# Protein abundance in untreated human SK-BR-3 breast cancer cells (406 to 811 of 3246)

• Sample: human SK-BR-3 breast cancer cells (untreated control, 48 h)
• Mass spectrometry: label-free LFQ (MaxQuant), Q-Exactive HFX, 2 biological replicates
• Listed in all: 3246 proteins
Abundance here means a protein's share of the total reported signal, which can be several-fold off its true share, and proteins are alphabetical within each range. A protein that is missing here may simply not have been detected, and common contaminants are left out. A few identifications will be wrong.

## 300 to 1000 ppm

• ACP1
• ACTN1
• AFDN
• ALYREF
• ANXA1
• ANXA11
• AP1B1
• APEH
• ARPC5
• ATAD2
• ATIC
• ATP1B1
• ATP5PD
• ATP5PO
• ATP6V1B2
• BOLA2
• BTF3
• BZW2
• CALU
• CAND1
• CAPN2
• CAT
• CDC42
• CKB
• COPA
• COPB1
• COPB2
• COPG1
• CORO1B
• COX6B1
• COX7A2
• CPS1
• CSRP1
• CTNNA1
• CYC1
• DDX21
• DDX5
• DLAT
• DNAJA2
• DYNC1H1
• DYNLL1
• ECI1
• EHD1
• EIF2S1
• EIF2S2
• EIF3B
• EIF3F
• EIF4G1
• EIF5
• ELOB
• ELOC
• EPRS1
• ETFA
• FDPS
• FIS1
• FKBP2
• FUBP1
• GANAB
• GARS1
• GCSH
• GFM1
• GGCT
• GLO1
• GMPS
• GNB1
• GNB2
• GRSF1
• HIGD2A
• HK1
• HNRNPH3
• HNRNPL
• HSPA4
• HSPH1
• IDH3A
• ILF3
• IPO4
• IPO7
• JPT1
• KARS1
• KHDRBS1
• LACTB2
• LMNB1
• LMNB2
• LPCAT1
• LRPPRC
• LRRC59
• MACROH2A1
• MGST1
• MTHFD1
• MTPN
• MYBBP1A
• MYH14
• NAPRT
• NARS1
• NDUFB11
• NDUFS2
• NEDD8
• NONO
• NUTF2
• PDCD6IP
• PDXK
• PEDS1-UBE2V1
• PGM1
• POLR2A
• POR
• PPA2
• PPIF
• PPP2R1A
• PREP
• PRKCSH
• PRMT5
• PSAP
• PSMA2
• PSMA7
• PSMB1
• PSMC5
• PSMC6
• RAB14
• RAB1B
• RAB7A
• RAC1/RAC3
• RAD23B
• RANBP1
• RBM3
• RBM8A
• RCC1
• REEP5
• RNPEP
• RPL32
• RPL34
• RPL35
• RPL35A
• RPL37A
• RPN1
• RPRD1B
• RPS28
• RRBP1
• RTN4
• S100A9
• SAR1A
• SBDS
• SEPTIN9
• SLC25A1
• SLC2A1
• SNRPA1
• SNRPD3
• SPTAN1
• SRM
• SRSF1
• SRSF2
• SRSF3
• SSRP1
• STARD10
• SUCLG1
• SUPT16H
• SURF4
• SYPL1
• TARS1
• TFRC
• TIMM13
• TIMM9
• TLN1
• TM9SF4
• TMED10
• TNPO1
• TPD52L2
• TPM4
• TRMT112
• TUBB2B
• U2AF1
• UBE2D3/UBE2D2
• UBE2I
• UGP2
• UQCR10
• UQCRFS1/UQCRFS1P1
• UQCRH/UQCRHL
• VARS1
• VPS33A
• VPS35
• WDR12

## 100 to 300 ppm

• ABCE1
• ABHD14B
• ACADVL
• ACOT7
• AIFM1
• AIMP1
• AIMP2
• AK2
• ANXA4
• ANXA7
• AP1M2
• APMAP
• ARHGAP1
• ARHGDIB
• ARL8B
• ATAD3A
• ATP1B3
• ATP5F1C
• ATP5ME
• BCAS1
• BCKDHA
• BRIX1
• CAPN1
• CAPRIN1
• CAPZA1
• CARHSP1
• CD81
• CLIC3
• CNBP
• COPZ1
• CORO1A
• COX5B
• CPT1A
• CSDE1
• CSNK1A1/CSNK1A1L
• CSNK2A1/CSNK2A3
• CTSA
• CTTN
• CUTA
• CYB5A
• CYB5B
• DAD1
• DARS1
• DCTPP1
• DDB1
• DDC
• DDOST
• DDX1
• DDX18
• DHX15
• DNAJA1
• DPY30
• EFTUD2
• EIF1AX/EIF1AY
• EIF3A
• EIF3C/EIF3CL
• EIF3G
• EIF3I
• EIF3J
• EIF3K
• EIF3M
• EIF4E
• ELOVL1
• EPCAM
• EPHX1
• ESD
• ETFB
• EWSR1
• FAM162A
• FAM3C
• FARSA
• FBL
• FEN1
• FKBP3
• GAR1
• GART
• GATD3
• GLUD1/GLUD2
• GNAS
• GNG12
• GOT1
• GRB7
• GRHPR
• GSPT1
• GSR
• H1-0
• HADHB
• HDLBP
• HMGB2
• HNRNPR
• HS3ST3B1/HS3ST3A1
• HUWE1
• HYOU1
• IDH3B
• IFI30
• IMPDH1
• INF2
• IPO9
• ITPA
• JPT2
• KHSRP
• KMT2D
• LASP1
• LETM1
• LMAN2
• LONP1
• LYPLA1
• MACROD1
• MAP4
• MAPK1
• MARCKS
• MAT2A
• METAP1
• MIEN1
• MRTO4
• MTAP
• MTHFD2
• NAP1L4
• NASP
• NAT10
• NCAPD2
• NDRG1
• NDUFA4
• NDUFA5
• NDUFB9
• NHP2
• NIBAN2
• NOP56
• NSUN2
• NUDT21
• OGDH
• OTUD6B
• PADI2
• PAFAH1B2
• PAFAH1B3
• PDAP1
• PDCD5
• PDCD6
• PDHA1
• PDLIM1
• PEA15
• PFDN2
• PFKM
• PICALM
• PLS3
• PPP1CA
• PRDX4
• PRPF8
• PRXL2A
• PSMA1
• PSMA4
• PSMA6
• PSMC1
• PSMC2
• PSMC3
• PSMD12
• PSMD3
• PSMD4
• PSME2
• PSMF1
• PUF60
• PYCR1
• PYGB
• RAB11B/RAB11A
• RAB2A/RAB2B
• RAB3GAP2
• RAE1
• RANGAP1
• RAP1GDS1
• RARS1
• RBMX
• RINT1
• RNF114
• RPL38
• RPS29
• RRM1
• RSL1D1
• RTN3
• RTRAF
• RUVBL1
• RUVBL2
• S100A13
• S100A4
• SARS2
• SART3
• SEC16A
• SHMT2
• SKP1
• SLC25A13
• SLTM
• SNRNP200
• SNRPD2
• SNRPG/SNRPGP15
• SRP9
• SSB
• SSR4
• STAT3
• STMN1
• TARDBP
• TBCA
• TBRG4
• TIMM10
• TJP2
• TM9SF2
• TMCO1
• TMEM165
• TMPO
• TOMM20
• TOMM70
• TOP2A
• TPM1
• TSN
• TTLL12
• TXN2
• TXNDC17
• TXNRD1
• U2AF2
• UBAP2L
• UBQLN4
• UFM1
• UGDH
• UQCC2
• UQCRB
• VDAC3
• WAC
• YWHAH